Title: Glutamine synthetase (GLUL) in Bos taurus [P15103]

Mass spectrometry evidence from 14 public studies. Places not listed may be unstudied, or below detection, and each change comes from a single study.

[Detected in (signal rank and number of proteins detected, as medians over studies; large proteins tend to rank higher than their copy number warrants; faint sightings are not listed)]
vitreous humor [no. 34 of 1200 (1 study)]
cerebral cortex [no. 73 of 1200 (1 study)]
sperm [no. 120 of 1700 (3 studies, 96 to 200)]
anterior pituitary [no. 740 of 3800 (1 study)]
kidney [no. 980 of 5200 (1 study)]
arcuate nucleus [no. 920 of 4300 (1 study)]
submandibular gland [no. 1200 of 3100 (1 study)]
myoblasts [no. 1800 of 4800 (1 study)]
MDBK cells [no. 1900 of 3100 (1 study)]
MDBK cells (Bos taurus with Caprine alphaherpesvirus 1) [no. 2200 of 3100 (1 study)]

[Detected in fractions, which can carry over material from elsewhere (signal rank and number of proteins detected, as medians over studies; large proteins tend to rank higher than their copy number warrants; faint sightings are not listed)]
rod outer segments, membranes [no. 21 of 2900 (1 study)]
retinal rod outer segment discs, soluble fraction [no. 15 of 140 (1 study)]
vitreous humor, extracellular vesicles [no. 40 of 970 (1 study)]
retinal rod outer segment discs, membranes [no. 41 of 380 (1 study)]

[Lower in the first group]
anterior pituitary gland of 21-week-old Angus heifer calves | high plane of nutrition vs moderate plane of nutrition | 2× (n=12)
small extracellular vesicles isolated by ultracentrifugation from foetal bovine serum | heat inactivation after EV depletion vs no heat inactivation | 5.8× (n=3)
small extracellular vesicles isolated by ultracentrifugation from foetal bovine serum | heat inactivation after EV depletion vs heat inactivation before EV depletion | 5.6× (n=3)